PA2805 – Chromosome partitioning protein ParA, Pseudomonas aeruginosa

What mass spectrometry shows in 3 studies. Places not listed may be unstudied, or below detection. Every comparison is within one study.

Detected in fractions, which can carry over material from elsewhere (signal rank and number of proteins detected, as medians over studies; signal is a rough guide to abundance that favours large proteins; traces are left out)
- cultured cells, soluble fraction — #340 of 2200 (1 study)

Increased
- hydrogen peroxide (2 h) vs untreated 2 h control, in Pseudomonas aeruginosa clinical isolate LESB58 grown in cation-adjusted Mueller-Hinton broth: 1.6x (n=4)
- 10 µM D3 vs DMSO, in Pseudomonas aeruginosa PAO1 cells: 2x (n=4)

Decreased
- carbenicillin (4 h) vs untreated 4 h control, in Pseudomonas aeruginosa clinical isolate LESB58 grown in cation-adjusted Mueller-Hinton broth: 2x (n=4)